Title: PF3D7_1220900 (Heterochromatin protein 1) in Plasmodium falciparum

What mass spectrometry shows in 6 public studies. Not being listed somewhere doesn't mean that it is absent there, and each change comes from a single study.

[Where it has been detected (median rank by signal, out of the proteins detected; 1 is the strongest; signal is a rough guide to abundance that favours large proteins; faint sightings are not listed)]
- gametocytes; rank 380 of 4300 (1 study)
- asexual blood stage (Plasmodium falciparum with Homo sapiens); rank 740 of 5900 (1 study)
- cultured cells; rank 690 of 3800 (2 studies, 510 to 870)
- cultured cells (Plasmodium falciparum with Homo sapiens); rank 700 of 2500 (1 study)

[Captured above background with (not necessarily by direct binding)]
- GFP-trap pull-downs from nuclear extract of mixed-stage asexual Plasmodium falciparum 3D7 parasites; PHD2-GFP pull-down vs control beads: 3.3× (n=4)
- GFP-trap pull-downs from nuclear extract of mixed-stage asexual Plasmodium falciparum 3D7 parasites; BDP1-GFP pull-down vs control beads: 4× (n=4)
- GFP-trap pull-downs from nuclear extract of mixed-stage asexual Plasmodium falciparum 3D7 parasites; PF3D7_1451200-GFP pull-down vs control beads: 22× (n=4)
- histone H3 tail peptide pull-downs from nuclear extract of mixed-stage asexual Plasmodium falciparum 3D7 parasites; H3K9me3 peptide vs unmodified peptide: 27× (n=4)
- anti-HA immunoprecipitates from Plasmodium falciparum DiCre clone II3 parasites in human erythrocytes at 16 h post-invasion; PfAP2-P-3HA pull-down vs control pull-down: 5.2× (n=3)